# STBD1, starch binding domain 1 in Danio rerio

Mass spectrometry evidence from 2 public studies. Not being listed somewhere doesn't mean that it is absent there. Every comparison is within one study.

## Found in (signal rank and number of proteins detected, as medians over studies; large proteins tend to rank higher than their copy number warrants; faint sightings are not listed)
liver [#1700 of 5200 (1 study)]
ventricle [#2700 of 5000 (1 study)]
atrium [#3700 of 5300 (1 study)]